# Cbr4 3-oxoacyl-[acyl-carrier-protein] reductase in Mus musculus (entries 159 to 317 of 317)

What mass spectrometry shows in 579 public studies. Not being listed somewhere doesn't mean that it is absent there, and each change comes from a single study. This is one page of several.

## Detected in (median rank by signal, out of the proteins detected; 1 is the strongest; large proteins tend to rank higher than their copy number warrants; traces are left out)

* intestine [#3400 of 7800 (2 studies, 3100 to 3700)]
* CD8+ T cells [#3200 of 6800 (10 studies, middle half 3000 to 4000)]
* spleen [#3200 of 6600 (11 studies, middle half 2600 to 3500)]
* prefrontal cortex [#3100 of 6200 (3 studies, 2700 to 3600)]
* spleen B cells [#3000 of 5900 (2 studies, 2800 to 3200)]
* embryonic fibroblasts [#3300 of 6900 (9 studies, middle half 3000 to 3400)]
* cecum [#2600 of 4200 (1 study)]
* mixed forebrain culture [#2300 of 3300 (1 study)]
* cardiac outflow tract [#3200 of 6200 (1 study)]
* LLC cells [#3000 of 5500 (1 study)]
* embryo [#3000 of 5400 (2 studies, 2000 to 4000)]
* preosteoclasts [#3100 of 5600 (1 study)]
* preCFU-E bone marrow progenitors [#2700 of 4400 (1 study)]
* embryonic stem cells [#3200 of 6100 (9 studies, middle half 2600 to 3700)]
* neural stem cells [#3300 of 6500 (2 studies, 2700 to 4000)]
* MEF cells [#3000 of 5100 (1 study)]
* LM3 cells [#3200 of 5800 (1 study)]
* immortalized macrophages [#2900 of 4900 (1 study)]
* lung neutrophils [#2600 of 3800 (1 study)]
* activated B cells [#3700 of 7800 (2 studies, 3400 to 4000)]
* primary myoblasts [#3200 of 6000 (1 study)]
* neural retina [#3300 of 6200 (2 studies, 2800 to 3800)]
* colon (Mus musculus with Citrobacter rodentium) [#2900 of 4700 (1 study)]
* peritoneal exudate cells [#2900 of 4700 (1 study)]
* spermatocytes [#3600 of 7000 (1 study)]
* hippocampal CA pyramidal cell layer [#2600 of 3800 (1 study)]
* naive CD8+ T cells [#3000 of 4700 (2 studies, 2900 to 3000)]
* Th2 cells [#3600 of 7200 (2 studies, 3400 to 3900)]
* paw skin [#3600 of 6900 (2 studies, 3600 to 3700)]
* tenocytes [#3400 of 6200 (1 study)]
* liver-recruited macrophages [#3000 of 4600 (1 study)]
* preMegE bone marrow progenitors [#2900 of 4200 (1 study)]
* NIH-3T3 cells [#3300 of 5500 (2 studies, 2500 to 4100)]
* blood progenitor cells [#4000 of 8300 (1 study)]
* gastruloids [#3200 of 5000 (1 study)]
* ileum [#3500 of 6100 (1 study)]
* cortical neurons [#3400 of 5800 (4 studies, 2800 to 5200)]
* activated CD4+ T cells [#3100 of 4400 (1 study)]
* dentate gyrus [#3300 of 4700 (1 study)]
* cytotoxic T cells [#3800 of 6400 (4 studies, 3400 to 4100)]
* cortex [#3900 of 6700 (1 study)]
* ML-1 cells [#4100 of 7100 (1 study)]
* podocytes [#3600 of 5500 (2 studies, 2100 to 5100)]
* anterior presomitic mesoderm [#4200 of 7500 (1 study)]
* embryo head [#4200 of 7400 (1 study)]
* lymph node T cells [#4200 of 7000 (1 study)]
* posterior presomitic mesoderm [#4300 of 7400 (1 study)]
* somites [#4300 of 7500 (1 study)]
* head [#3900 of 5800 (1 study)]
* T cells [#4400 of 7400 (1 study)]
* CGR8 cells [#4000 of 6000 (1 study)]
* primary neurons [#4900 of 9200 (1 study)]
* pelvis [#4000 of 6100 (1 study)]
* forearm bone [#4200 of 6400 (1 study)]
* pancreatic cancer cells [#4400 of 7100 (1 study)]
* MutuDC cells [#4200 of 6400 (1 study)]
* small intestine [#4600 of 6900 (1 study)]
* pluripotent stem cells [#4700 of 7000 (1 study)]
* Hepa 1-6 cells [#5200 of 7800 (1 study)]
* hippocampal graft (Homo sapiens with Mus musculus) [#5200 of 7600 (1 study)]
* mammary xenograft tumor (Homo sapiens with Mus musculus) [#5400 of 8300 (1 study)]

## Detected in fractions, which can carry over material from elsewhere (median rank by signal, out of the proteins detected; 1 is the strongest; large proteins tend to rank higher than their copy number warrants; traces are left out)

* heart, mitochondria [#210 of 1300 (7 studies, 200 to 300)]
* heart, decellularized extracellular matrix [#350 of 2600 (1 study)]
* brown adipose tissue, mitochondria [#240 of 1100 (5 studies, 140 to 610)]
* kidney tubular epithelial cells, mitochondria [#290 of 1400 (1 study)]
* liver, nuclear extract [#640 of 6500 (1 study)]
* liver, mitochondria [#370 of 2100 (6 studies, 320 to 660)]
* kidney, mitochondria [#340 of 1600 (1 study)]
* heart left ventricle, soluble fraction [#530 of 3800 (1 study)]
* skeletal muscle, mitochondria [#290 of 1000 (1 study)]
* embryonic stem cells, nuclear extract [#580 of 3800 (1 study)]
* liver, extracellular vesicles [#350 of 1400 (1 study)]
* liver, cytoplasm [#790 of 6600 (1 study)]
* kidney, nuclear extract [#870 of 7200 (1 study)]
* heart, membranes [#640 of 3800 (2 studies, 550 to 730)]
* brown adipocytes, mitochondria [#640 of 3200 (1 study)]
* retina photoreceptor segments, photoreceptor segments [#750 of 3000 (1 study)]
* liver, extracellular matrix [#720 of 2800 (1 study)]
* liver, membranes [#960 of 3500 (1 study)]
* gastrocnemius muscle, soluble fraction [#1300 of 4300 (1 study)]
* hippocampus, synaptosomes [#1900 of 8100 (1 study)]
* brain microvessels, microvascular fragments [#2200 of 9100 (1 study)]
* embryonic stem cells, nucleus [#1900 of 6700 (1 study)]
* bone marrow, membranes [#2400 of 8500 (1 study)]
* cerebral cortex, synaptosomes [#2300 of 8100 (1 study)]

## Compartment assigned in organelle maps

* mitochondrion [cortical neurons, primary neurons, liver, E14TG2a cells]

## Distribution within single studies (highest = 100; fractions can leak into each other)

* brown adipose tissue mitochondria 100, liver mitochondria 69, heart mitochondria 57, kidney mitochondria 44
* right ventricle 100, left ventricle 99, left atrium 31, right atrium 31
* kidney 100, liver 97, brain 34
* kidney 100, lung 19, thymus 8, spleen 6
* liver 100, kidney 89, brain 29
* heart 100, liver 61, kidney 41, skeletal muscle 34, down to small intestine 8
* fractions of neural stem cells: nucleus 100, whole 64, cytosol 45
* fractions of 4T1 cells: blebbisomes 100, 2800 g pellet 67, large extracellular vesicles 29, motile vesicles 23, down to small extracellular vesicles 7

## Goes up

* brain of C57BL/6J mice | 4 weeks vs 1 week of age | 1.6× (n=9)
* C2C12 mouse myoblast cells | Zbed6 knockout vs wild type | 1.6×
* mouse embryonic fibroblasts and early iPSC colonies during reprogramming with Yamanaka factors | CYLD-deficient vs wild-type, day 3 of reprogramming | 2× (n=3)
* mouse E14 embryonic stem cells | mTOR inhibitor (48 h) vs untreated | 2.2× (n=3)
* mouse EPP2 pancreatic cancer cells with doxycycline-induced Cas9 | 50 nM rapamycin (40 h) vs DMSO in Ctu1 knockout cells | 1.6× (n=5)
* mouse EPP2 pancreatic cancer cells with doxycycline-induced Cas9 | 50 nM rapamycin (40 h) vs DMSO in Elp3 knockout cells | 1.5× (n=5)
* gastrocnemius muscle of adult male mice | COX10 knockout vs wild type | 1.7× (n=3)
* mouse embryonic stem cell-derived gastruloids | 120 h vs 0 h | 2× (n=3)
* ultrapure mitochondria isolated from hearts of 17-week-old mice | Ssbp1 knockout vs control | 1.5× (n=5)
* kidney of C57BL/6J mice | 4 weeks vs 1 week of age | 2.5× (n=10)
* liver tissue of adult male C57BL/6N mice on a chow diet | IMT vs vehicle, both on a chow diet | 1.5× (n=3)
* liver tissue of adult male C57BL/6N mice on a high-fat diet | IMT vs vehicle, both on a high-fat diet | 1.6× (n=3)
* liver of female Lal-/- (lysosomal acid lipase-deficient) mice | lanifibranor (30 mg/kg, 21 days) vs vehicle | 1.7× (n=4)
* lung tissue of mice | bleomycin vs saline, in Vcan heterozygous mice | 1.6× (n=3)
* primary hepatocytes isolated from liver of adult male C57BL/6NTac mice and 2D-cultured vs liver of adult male C57BL/6NTac mice | 24 h 2D culture of primary hepatocytes vs whole liver | 5.6× (n=8)
* sorted male germ cells from mouse testis | zygotene vs leptotene spermatocytes | 1.9× (n=3)
* subcutaneous white adipose tissue of male C57BL/6J mice | cold (5 °C) vs thermoneutral (30 °C), 3 weeks | 2.7× (n=5)

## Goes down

* 3T3-L1 adipocytes differentiated in culture | Lactobacillus reuteri lysate vs untreated, day 8 of differentiation | quantified only in control day 8 (n=4)
* primary B cells from mouse lymph nodes, activated in culture | LPS + IL-4 stimulation vs naive | 2.2× (n=3)
* primary B cells from mouse lymph nodes | activated vs naive | 2.4× (n=3)
* B cells purified from lymph nodes of adult C57BL/6 mice | anti-CD40 + IL-4 (40 h) vs naive | 1.7× (n=3)
* interscapular brown adipose tissue of mice | high-fat diet vs normal chow diet | 1.4× (n=4)
* isolated colonic epithelial cells of mice | Citrobacter rodentium infection (14 days) vs uninfected, in epithelial Dhps-deleted mice | 2.5× (n=3)
* isolated colonic epithelial cells of mice | epithelial Dhps deletion vs floxed control, both infected with Citrobacter rodentium | 2.2× (n=3)
* EpCAM+ colonic epithelial cells sorted from distal colon of C57BL/6 mice | wild-type C. rodentium-attached cells (6 dpi) vs uninfected | 2.1× (n=3)
* EpCAM+ colonic epithelial cells sorted from distal colon of C57BL/6 mice | CRM12 C. rodentium-attached cells (6 dpi) vs uninfected | 1.8× (n=3)
* in vitro activated cytotoxic T lymphocytes from mouse, maintained in IL-2 | Usp30 knockout vs wild type, IL-2 maintained | 5× (n=4)
* in vitro activated cytotoxic T lymphocytes from mouse, maintained in IL-2 | Usp30 knockout vs wild type, both restimulated with anti-CD3 for 4.5 h | 4.5× (n=4)
* in vitro activated cytotoxic T lymphocytes from mouse, maintained in IL-2 | Usp30 knockout vs wild type, both restimulated with anti-CD3 for 4.5 h plus cycloheximide | 5.8× (n=4)
* mouse embryonic stem cells (E14TG2a) differentiated towards epiblast-like cells | 24 h of epiblast-like cell induction vs untreated | 1.7× (n=4)
* mouse embryonic stem cells (E14TG2a) differentiated towards epiblast-like cells | 48 h of epiblast-like cell induction vs untreated | 2.2× (n=4)
* mouse embryonic stem cells (E14TG2a) differentiated towards epiblast-like cells | 72 h of epiblast-like cell induction vs untreated | 1.7× (n=4)
* mouse embryonic stem cell-derived gastruloids | 48 h vs 0 h | 2.2× (n=3)
* heart tissue of mice | heterozygous Chchd10 mutant knock-in vs wild type | 1.5× (n=4)
* hearts of mice | AAV wild-type Rbm20 vs PBS, in wild-type mice | 1.6× (n=4)
* intestinal epithelial cells isolated from the colon of mice | wild-type Citrobacter rodentium infection vs uninfected | 1.4× (n=2)
* kidney of adult mice | unilateral ureteral obstruction vs sham operation | 7× (n=5)
* left ventricle of adult mice | high-fat diet, L-NAME and chronic hypoxia vs standard chow diet | 1.5× (n=5)
* cultured primary mouse mast cells | IL-4 vs untreated | 2× (n=4)
* cultured primary mouse mast cells | IL-4 and IL-33 vs untreated | 1.9× (n=4)
* cultured primary mouse mast cells | IgE, IL-4 and IL-33 vs untreated | 1.6× (n=4)
* mouse MBEC4 brain microvascular endothelial cells | low arginine vs normal arginine medium, both with DMSO | 1.5× (n=3)
* oocytes isolated from mouse ovaries | postnatal day 5 vs day 2 | 2.5× (n=6)
* right ventricle of mice | Pkp2 conditional knockout vs control | 1.3× (n=5)
* right ventricle of adult mice | high-fat diet, L-NAME and chronic hypoxia vs standard chow diet | 1.6× (n=4)
* superior mesenteric artery of 14-week-old mice | smooth muscle-specific LRP1 knockout vs wild type | quantified only in wild type (n=4)
* visceral white adipose tissue of adult male C57BL/6 mice | high-fat diet vs control diet | 1.6× (n=6)

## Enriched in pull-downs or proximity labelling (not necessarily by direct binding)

* anti-FLAG pull-downs from Atg7 knockout mouse embryonic fibroblasts | ATG7(2) pull-down vs empty vector pull-down | 14× (n=3)

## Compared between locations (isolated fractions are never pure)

* Mus musculus | isolated brain endothelial cells vs full brain tissue | 1.6× higher (n=4)
* Mus musculus | kidney vs brain | 2.9× higher (n=2)
* Mus musculus | kidney vs brain | 3× higher (n=2)
* Mus musculus nuclear extract | kidney vs liver, ZT7 | 2× lower (n=3)
* Mus musculus | abscess vs cortex, 4 days post infection | quantified only in Cortex 4 dpi (n=3)
* heart tissue of mice | left atrium vs left ventricle | 3.1× lower (n=3)
* Mus musculus | liver vs brain | 2.8× higher (n=2)
* Mus musculus | liver vs brain | 3.4× higher (n=2)
* Mus musculus | lung vs kidney | 6× lower (n=3)
* Mus musculus nuclear extract | lung vs liver, ZT7 | 7.2× lower (n=3)
* Mus musculus nuclear extract | lung vs liver, ZT10 | 7.2× lower (n=3)
* Mus musculus | mesangial cells vs endothelial cells | 1.7× higher (n=5)
* mouse neural stem cells | nucleus vs whole cell input | 1.5× higher (n=4)
* mouse neural stem cells | nucleus vs cytosol | 2.1× higher (n=4)
* Mus musculus | podocytes vs endothelial cells | 1.8× higher (n=5)
* Mus musculus | outer nuclear layer vs photoreceptor segments, in control mice | 1.7× lower (n=6)
* heart tissue of mice | right atrium vs right ventricle | 3.2× lower (n=3)